Sus scrofa ARHGDIB – Rho GDP dissociation inhibitor beta

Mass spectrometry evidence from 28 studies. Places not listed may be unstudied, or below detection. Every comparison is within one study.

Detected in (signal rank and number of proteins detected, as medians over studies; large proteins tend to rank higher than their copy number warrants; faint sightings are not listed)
* peripheral blood mononuclear cells | rank 24 of 2800 (1 study)
* airway leukocytes | rank 97 of 2400 (1 study)
* duodenum | rank 140 of 3500 (1 study)
* ileum | rank 160 of 3300 (1 study)
* proximal colon | rank 180 of 3500 (1 study)
* stomach pylorus | rank 200 of 3000 (1 study)
* lung lower lobe | rank 220 of 3200 (1 study)
* jejunum | rank 240 of 3500 (1 study)
* lung upper lobe | rank 230 of 2900 (1 study)
* distal colon | rank 250 of 3200 (1 study)
* lung | rank 320 of 4200 (2 studies, 270 to 380)
* lung | rank 270 of 2800 (2 studies, 100 to 430)
* stomach fundus | rank 260 of 2400 (1 study)
* cecum | rank 320 of 3500 (1 study)
* endometrium | rank 820 of 5100 (1 study)
* right atrium | rank 920 of 5200 (1 study)
* left atrium | rank 1000 of 5200 (1 study)
* right ventricle | rank 1100 of 5000 (1 study)
* breast | rank 740 of 2200 (1 study)
* left ventricle | rank 1100 of 5000 (1 study)
* heart left ventricle | rank 880 of 2400 (2 studies, 800 to 950)
* glomerulus | rank 700 of 1400 (1 study)
* granulosa cells | rank 1300 of 3100 (1 study)
* kidney | rank 1300 of 3300 (1 study)
* liver | rank 1400 of 3700 (2 studies, 1300 to 1600)
* caudate nucleus | rank 1900 of 5100 (1 study)
* cerebral cortex | rank 2000 of 4600 (1 study)
* pancreas | rank 3100 of 6500 (2 studies)
* anterior pituitary cells | rank 3400 of 6400 (1 study)
* longissimus dorsi muscle | rank 3200 of 5100 (1 study)
* pancreatic ductal organoids | rank 5500 of 8300 (1 study)

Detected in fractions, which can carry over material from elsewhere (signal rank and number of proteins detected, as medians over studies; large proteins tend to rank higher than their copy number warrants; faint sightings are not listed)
* seminal plasma, extracellular vesicles | rank 300 of 1700 (3 studies, 280 to 370)
* kidney, cytosol | rank 370 of 1600 (1 study)

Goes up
* Duchenne muscular dystrophy model (DMD exon 52 deletion) vs wild type [skeletal muscle (tibialis cranialis) of 3.5-month-old pigs]: 1.9× (n=3)